Rps10 Small ribosomal subunit protein eS10, Mus musculus (entries 1 to 278 of 556)

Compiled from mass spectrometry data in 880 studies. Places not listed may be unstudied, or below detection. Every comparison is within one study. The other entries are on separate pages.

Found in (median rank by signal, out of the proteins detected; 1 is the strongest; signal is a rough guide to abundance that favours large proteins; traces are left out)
* small cell lung cancer cells [no. 50 of 5700 (1 study)]
* induced regulatory T cells [no. 58 of 3800 (1 study)]
* B16-F10 cells [no. 90 of 7400 (1 study)]
* hematopoietic progenitor cells [no. 89 of 6600 (1 study)]
* pancreatic epithelial cells [no. 82 of 5400 (1 study)]
* hepatoma cells [no. 120 of 8600 (1 study)]
* T-cell blasts [no. 85 of 4100 (1 study)]
* neuroblastoma tumor [no. 120 of 8200 (2 studies, 110 to 130)]
* Hoxb8 progenitor cells [no. 98 of 4800 (1 study)]
* large intestine [no. 140 of 7300 (1 study)]
* Paneth cells (Mus musculus with Salmonella enterica) [no. 110 of 4600 (1 study)]
* pancreas [no. 90 of 2700 (5 studies, 35 to 360)]
* Paneth cells [no. 120 of 4600 (1 study)]
* CLU177 cells [no. 120 of 4100 (1 study)]
* sublingual gland [no. 120 of 3900 (1 study)]
* LSK hematopoietic stem and progenitor cells [no. 75 of 1500 (1 study)]
* Hoxb8-FL cells [no. 100 of 2600 (1 study)]
* activated B cells [no. 180 of 7800 (2 studies)]
* lens [no. 120 of 3100 (2 studies, 99 to 130)]
* iKras PDAC cells [no. 150 of 5100 (1 study)]
* somites [no. 180 of 7500 (1 study)]
* tenocytes [no. 170 of 6200 (1 study)]
* glomeruli [no. 220 of 9700 (1 study)]
* primary myoblasts [no. 160 of 5000 (2 studies, 120 to 190)]
* anterior presomitic mesoderm [no. 190 of 7500 (1 study)]
* BV-2 cells [no. 170 of 6000 (5 studies, 97 to 470)]
* cultured microglia [no. 190 of 7000 (1 study)]
* activated T cells [no. 110 of 2300 (1 study)]
* cytotoxic T cells [no. 180 of 6600 (5 studies, 160 to 400)]
* hippocampal neurons [no. 200 of 7300 (2 studies, 100 to 290)]
* C2C12 myotubes [no. 140 of 3700 (4 studies, 46 to 430)]
* BMA3.1A7 cells [no. 180 of 5500 (1 study)]
* oocytes and preimplantation embryos [no. 120 of 2600 (1 study)]
* thymus [no. 210 of 7800 (3 studies, 120 to 240)]
* Neuro-2a cells [no. 180 of 5200 (4 studies, 90 to 220)]
* blood progenitor cells [no. 230 of 8300 (1 study)]
* posterior presomitic mesoderm [no. 220 of 7400 (1 study)]
* embryonic fibroblasts [no. 170 of 4700 (25 studies, middle half 130 to 370)]
* preCFU-E bone marrow progenitors [no. 170 of 4400 (1 study)]
* forearm bone [no. 200 of 6400 (1 study)]
* pericytes [no. 180 of 5000 (1 study)]
* E0771 cells [no. 200 of 6000 (1 study)]
* IMG microglial cells [no. 240 of 7700 (2 studies, 210 to 260)]
* dorsal root ganglion [no. 240 of 7900 (3 studies, 170 to 530)]
* submandibular gland [no. 170 of 3900 (1 study)]
* blood myeloid cells [no. 210 of 6000 (1 study)]
* C2C12 myoblasts [no. 120 of 1700 (1 study)]
* γδT17 cells [no. 220 of 6100 (1 study)]
* J774A.1 cells [no. 220 of 5900 (1 study)]
* embryonic cerebral cortex [no. 220 of 6200 (2 studies, 110 to 330)]
* Hoxb8-derived neutrophils [no. 180 of 3900 (1 study)]
* Ba/F3 cells [no. 210 of 4900 (3 studies, 78 to 760)]
* hippocampal CA pyramidal cell layer [no. 180 of 3800 (1 study)]
* RAW264.7 cells (Mus musculus with Streptococcus suis) [no. 160 of 2800 (1 study)]
* pelvis [no. 240 of 6100 (1 study)]
* Hepa 1-6 cells [no. 240 of 6100 (2 studies, 150 to 330)]
* CGR8 cells [no. 240 of 6000 (1 study)]
* pancreatic cancer cells [no. 260 of 7100 (1 study)]
* dentate gyrus granule cell layer [no. 190 of 3700 (1 study)]
* reticulocytes [no. 140 of 2000 (1 study)]
* stomach [no. 270 of 7700 (3 studies, 140 to 490)]
* embryonic stem cells [no. 230 of 4900 (26 studies, middle half 130 to 390)]
* CT26 cells [no. 150 of 2100 (1 study)]
* CD4+ T cells [no. 250 of 6100 (9 studies, middle half 210 to 500)]
* small intestine [no. 240 of 5200 (3 studies, 89 to 500)]
* LM3 cells [no. 260 of 5800 (1 study)]
* KPK cells [no. 200 of 3700 (1 study)]
* calvaria [no. 240 of 4600 (1 study)]
* AML cells [no. 260 of 5600 (1 study)]
* immortalized bone marrow-derived macrophages [no. 230 of 4400 (5 studies, 170 to 450)]
* spinal cord stem cell cultures [no. 250 of 4900 (1 study)]
* spermatocytes [no. 300 of 7000 (1 study)]
* cortical projection neurons [no. 140 of 1400 (1 study)]
* calvarial osteoblasts [no. 260 of 4800 (1 study)]
* T cells [no. 260 of 5100 (4 studies, 110 to 480)]
* spermatogonia [no. 280 of 5900 (2 studies, 280 to 290)]
* alveolar macrophages [no. 240 of 4000 (1 study)]
* spleen [no. 300 of 6100 (13 studies, middle half 180 to 340)]
* immortalized macrophages [no. 220 of 3400 (2 studies, 210 to 240)]
* cardiac outflow tract [no. 300 of 6200 (1 study)]
* kidney medullary cells [no. 250 of 4200 (1 study)]
* Pfa1 embryonic fibroblasts [no. 170 of 1900 (1 study)]
* mIMCD-3 cells [no. 280 of 5100 (2 studies, 130 to 420)]
* marginal zone B cells [no. 270 of 4900 (1 study)]
* head [no. 300 of 5800 (1 study)]
* neural stem cells [no. 230 of 3600 (4 studies, 34 to 440)]
* blastocyst [no. 250 of 4200 (5 studies, 160 to 350)]
* splenic marginal zone B cells [no. 280 of 4900 (1 study)]
* Th2 cells [no. 330 of 7200 (2 studies, 86 to 580)]
* CD8+ T cells [no. 320 of 6500 (14 studies, middle half 170 to 440)]
* GT1-7 cells [no. 240 of 3700 (1 study)]
* NIH-3T3 cells [no. 260 of 4100 (10 studies, middle half 210 to 300)]
* forebrain excitatory neurons [no. 280 of 4700 (1 study)]
* bone marrow [no. 210 of 2600 (5 studies, 85 to 440)]
* C2C12 cells [no. 330 of 6100 (2 studies, 220 to 430)]
* osteoclasts [no. 250 of 3400 (1 study)]
* paw skin [no. 350 of 6900 (2 studies, 280 to 420)]
* colon epithelium (Mus musculus with Citrobacter rodentium) [no. 340 of 6300 (1 study)]
* mammary tumor cells [no. 220 of 2800 (2 studies, 50 to 400)]
* blood basophils [no. 260 of 3700 (1 study)]
* preMegE bone marrow progenitors [no. 280 of 4200 (1 study)]
* lymph node T cells [no. 360 of 7000 (1 study)]
* cancer-associated fibroblasts [no. 320 of 5500 (1 study)]
* peritoneal macrophages [no. 360 of 6800 (1 study)]
* embryo head [no. 370 of 7400 (1 study)]
* intestinal organoids [no. 310 of 4600 (3 studies, 140 to 430)]
* cardiac endothelial cells [no. 210 of 2100 (1 study)]
* KP-1 cells [no. 280 of 3600 (1 study)]
* spinal cord macrophages [no. 430 of 8400 (1 study)]
* gonadal adipose tissue [no. 380 of 6400 (1 study)]
* MIN6 cells [no. 350 of 5600 (2 studies, 240 to 470)]
* RAW264.7 cells [no. 290 of 3800 (6 studies, 92 to 660)]
* naive CD4+ T cells [no. 280 of 3500 (4 studies, 230 to 900)]
* granulosa cells [no. 270 of 3200 (1 study)]
* muscle satellite cells [no. 250 of 2700 (1 study)]
* retinal progenitor cells [no. 330 of 4700 (1 study)]
* Y1 cells [no. 280 of 3400 (1 study)]
* bone marrow inflammatory monocytes [no. 400 of 6700 (1 study)]
* pancreatic islets [no. 360 of 5500 (7 studies, 140 to 1800)]
* back skin [no. 300 of 3600 (1 study)]
* bone marrow monocytes [no. 320 of 4100 (1 study)]
* pluripotent stem cells [no. 420 of 7000 (1 study)]
* Pfa1 cells [no. 320 of 4100 (1 study)]
* kidney glomerulus [no. 480 of 8800 (1 study)]
* primary hepatocytes [no. 360 of 4900 (2 studies, 130 to 590)]
* skin [no. 260 of 2600 (4 studies, 170 to 320)]
* macrophages [no. 380 of 5500 (2 studies, 180 to 590)]
* colon epithelial cells [no. 360 of 4700 (5 studies, 210 to 770)]
* lineage-negative bone marrow cells [no. 330 of 4000 (1 study)]
* intestine [no. 410 of 6000 (4 studies, 330 to 1800)]
* spinal cord neural stem cells [no. 390 of 5400 (1 study)]
* primary neurons [no. 380 of 5000 (2 studies, 180 to 570)]
* cerebral microvessels [no. 260 of 2300 (1 study)]
* astrocytes [no. 440 of 6800 (2 studies, 150 to 740)]
* microglia [no. 400 of 5600 (10 studies, middle half 330 to 740)]
* fibroblasts [no. 430 of 6400 (2 studies, 420 to 440)]
* bone marrow pro/pre-B cells [no. 350 of 4200 (1 study)]
* aortic root [no. 260 of 2400 (1 study)]
* small intestine epithelium [no. 350 of 4200 (2 studies, 310 to 390)]
* MEF cells [no. 380 of 5100 (1 study)]
* inhibitory forebrain neurons [no. 330 of 3800 (1 study)]
* Th17 cells [no. 370 of 4600 (2 studies, 140 to 590)]
* neocortex [no. 390 of 5100 (1 study)]
* prostate [no. 300 of 3100 (2 studies, 240 to 360)]
* jejunum [no. 370 of 4500 (4 studies, 170 to 640)]
* fetal liver HSPCs [no. 330 of 3800 (1 study)]
* gastruloids [no. 390 of 5000 (1 study)]
* liver-recruited macrophages [no. 380 of 4600 (1 study)]
* intestinal epithelial cells [no. 480 of 7300 (1 study)]
* leukemia stem cells [no. 450 of 6100 (2 studies, 200 to 690)]
* superior mesenteric artery [no. 280 of 2400 (1 study)]
* bone marrow-derived macrophages (Mus musculus with Mycobacterium avium) [no. 270 of 2100 (1 study)]
* neural progenitor cells [no. 280 of 2400 (3 studies, 110 to 520)]
* pancreatic cancer organoids [no. 420 of 5100 (1 study)]
* AML12 cells [no. 380 of 4100 (3 studies, 370 to 380)]
* spleen B cells [no. 460 of 5900 (2 studies, 350 to 570)]
* tail tendon [no. 300 of 2300 (1 study)]
* muscle stem cells [no. 470 of 5900 (2 studies, 49 to 900)]
* gonadal white adipocytes [no. 550 of 7600 (1 study)]
* skin fibroblasts [no. 460 of 5400 (1 study)]
* femur [no. 390 of 3700 (2 studies, 220 to 550)]
* hepatocytes [no. 410 of 3900 (5 studies, 100 to 800)]
* gastric epithelial cells [no. 430 of 4400 (1 study)]
* activated splenocytes [no. 460 of 5000 (1 study)]
* ML-1 cells [no. 550 of 7000 (1 study)]
* natural killer cells [no. 450 of 4600 (2 studies, 60 to 840)]
* back skin dermis [no. 290 of 1900 (1 study)]
* cecum [no. 440 of 4200 (1 study)]
* bone marrow stromal cells [no. 190 of 800 (1 study)]
* testis [no. 490 of 5200 (9 studies, middle half 230 to 670)]
* mast cells [no. 560 of 6600 (1 study)]
* ear dermis [no. 310 of 2000 (1 study)]
* ovary [no. 590 of 6900 (2 studies, 330 to 850)]
* hematopoietic stem cells [no. 280 of 1500 (3 studies, 230 to 410)]
* germinal vesicle oocytes [no. 440 of 3800 (2 studies, 380 to 500)]
* colon [no. 420 of 3300 (12 studies, middle half 300 to 640)]
* NCU10K cells [no. 440 of 3600 (1 study)]
* lung adenocarcinoma cells [no. 550 of 5500 (1 study)]
* peritoneal exudate cells [no. 520 of 4700 (1 study)]
* neural retina [no. 600 of 6200 (2 studies, 240 to 950)]
* brainstem [no. 540 of 5000 (2 studies, 430 to 650)]
* lung tumor [no. 540 of 5000 (2 studies, 500 to 590)]
* liver [no. 520 of 4500 (96 studies, middle half 360 to 710)]
* MutuDC cells [no. 620 of 6400 (1 study)]
* cortico-hippocampal neurons [no. 480 of 3800 (1 study)]
* reprogrammed hepatocytes [no. 480 of 3800 (1 study)]
* cortical GFP-negative cells [no. 490 of 3900 (2 studies, 370 to 620)]
* B cells [no. 610 of 6000 (3 studies, 600 to 670)]
* cornea (Mus musculus with Homo sapiens) [no. 230 of 830 (1 study)]
* left atrium [no. 590 of 5300 (2 studies, 540 to 640)]
* glomerulus [no. 530 of 4200 (5 studies, 270 to 2000)]
* Hoxb8-derived macrophages [no. 590 of 5100 (2 studies, 340 to 840)]
* MC3T3 cells [no. 180 of 480 (1 study)]
* cortical neurons [no. 580 of 4900 (9 studies, middle half 410 to 610)]
* brain endothelial cells [no. 520 of 3700 (6 studies, 190 to 770)]
* intestinal crypt (Paneth cell-enriched) [no. 270 of 1000 (1 study)]
* humerus [no. 140 of 240 (1 study)]
* bone marrow-derived dendritic cells [no. 470 of 2900 (2 studies, 310 to 640)]
* hippocampal slice culture [no. 370 of 1800 (1 study)]
* cultured hippocampal neurons [no. 590 of 4400 (1 study)]
* right atrium [no. 660 of 5500 (2 studies, 510 to 820)]
* proximal colon [no. 700 of 5900 (1 study)]
* distal colon [no. 700 of 6000 (1 study)]
* subcutaneous white adipose tissue [no. 720 of 6100 (3 studies, 410 to 1100)]
* orthotopic ovarian tumor [no. 280 of 930 (1 study)]
* lung [no. 660 of 5000 (21 studies, middle half 300 to 820)]
* diaphragm [no. 730 of 6100 (1 study)]
* embryo [no. 690 of 5400 (2 studies, 160 to 1200)]
* splenic CD4+ T cells [no. 390 of 1700 (1 study)]
* metaphase II oocytes [no. 380 of 1600 (1 study)]
* forepaw [no. 560 of 3500 (1 study)]
* cecal submucosal edema [no. 430 of 2100 (1 study)]
* MH22a cells [no. 760 of 6300 (1 study)]
* oocytes [no. 510 of 2800 (6 studies, 330 to 1900)]
* skeletal muscle [no. 550 of 3200 (16 studies, middle half 450 to 770)]
* adipose tissue [no. 780 of 6500 (1 study)]
* naive CD8+ T cells [no. 670 of 4700 (2 studies, 360 to 980)]
* cerebellum [no. 590 of 3600 (9 studies, middle half 320 to 770)]
* morula [no. 490 of 2400 (4 studies, 240 to 670)]
* round spermatids [no. 790 of 6100 (2 studies, 570 to 1000)]
* retina [no. 680 of 4400 (13 studies, middle half 480 to 1100)]
* cortical cultures [no. 530 of 2700 (2 studies, 78 to 980)]
* medial prefrontal cortex [no. 510 of 2400 (1 study)]
* cortical neurons (Mus musculus with West Nile virus) [no. 720 of 4800 (1 study)]
* muscle [no. 620 of 3500 (2 studies, 440 to 790)]
* RIL-175 cells [no. 450 of 1900 (1 study)]
* MPC3 cells [no. 520 of 2500 (1 study)]
* midbrain [no. 750 of 5100 (1 study)]
* lymph node fibroblastic reticular cells [no. 550 of 2800 (1 study)]
* prefrontal cortex [no. 830 of 6200 (3 studies, 540 to 840)]
* colon crypt stem cells [no. 420 of 1600 (1 study)]
* kidney [no. 760 of 5100 (27 studies, middle half 420 to 1000)]
* bone marrow-derived macrophages [no. 640 of 3600 (13 studies, middle half 290 to 790)]
* intestinal dendritic cells [no. 260 of 580 (1 study)]
* activated CD4+ T cells [no. 740 of 4600 (2 studies, 540 to 930)]
* monocytic MDSCs [no. 470 of 1900 (1 study)]
* epididymal white adipose tissue [no. 760 of 4800 (5 studies, 480 to 1300)]
* lung endothelial cells [no. 330 of 900 (1 study)]
* gastrocnemius muscle [no. 600 of 3100 (6 studies, 490 to 990)]
* tendon [no. 660 of 3600 (1 study)]
* thalamus [no. 1000 of 8800 (1 study)]
* muscle-tendon junction [no. 640 of 3400 (1 study)]
* pulmonary artery smooth muscle cells [no. 520 of 2200 (1 study)]
* colon absorptive progenitor cells [no. 450 of 1600 (1 study)]
* circle of Willis [no. 700 of 4000 (1 study)]
* MII oocytes [no. 800 of 5200 (3 studies, 600 to 930)]
* colon secretory progenitor cells [no. 380 of 1100 (1 study)]
* colonic mucus [no. 440 of 1500 (1 study)]
* colon tuft cells [no. 330 of 830 (1 study)]
* right ventricle [no. 780 of 4600 (3 studies, 560 to 1300)]
* soleus muscle [no. 740 of 4200 (7 studies, 480 to 1600)]
* periodontal ligament [no. 260 of 500 (1 study)]
* Purkinje cells [no. 590 of 2600 (1 study)]
* extensor digitorum longus muscle [no. 680 of 3400 (2 studies, 590 to 760)]
* bone marrow-derived dendritic cells (Mus musculus with Murine coronavirus) [no. 590 of 2600 (1 study)]
* heart [no. 710 of 3700 (34 studies, middle half 550 to 940)]
* cardiomyocytes [no. 880 of 5500 (3 studies, 490 to 3500)]
* brown adipose tissue [no. 740 of 3800 (12 studies, middle half 370 to 860)]
* colon enterocytes [no. 460 of 1500 (1 study)]
* EpH4 cells [no. 510 of 1800 (1 study)]
* pre-B cells [no. 660 of 3000 (2 studies, 390 to 930)]
* left ventricle [no. 820 of 4600 (5 studies, 690 to 1400)]
* aorta [no. 720 of 3600 (5 studies, 610 to 1100)]
* lens fiber cells [no. 580 of 2300 (1 study)]
* corpus callosum [no. 880 of 5100 (2 studies, 710 to 1000)]
* late 1-cell embryo [no. 890 of 5200 (2 studies, 760 to 1000)]
* skeletal muscle fibers [no. 510 of 1700 (2 studies, 430 to 590)]
* heart left ventricle [no. 750 of 3500 (6 studies, 200 to 1000)]
* tear fluid [no. 460 of 1300 (2 studies, 390 to 530)]
* heart infarct border zone [no. 690 of 2900 (1 study)]
* N9 microglia [no. 1000 of 6300 (1 study)]
* ileum (Mus musculus with Schistosoma mansoni) [no. 420 of 1100 (1 study)]
* kidney abscess (Mus musculus with Staphylococcus aureus) [no. 590 of 2100 (1 study)]
* mini-oocytes [no. 1000 of 6000 (1 study)]
* embryonic heart ventricle [no. 290 of 500 (1 study)]
* cornea [no. 410 of 1000 (2 studies, 230 to 600)]
* colon (Mus musculus with Citrobacter rodentium) [no. 910 of 4700 (1 study)]
* brain [no. 950 of 5000 (42 studies, middle half 510 to 1200)]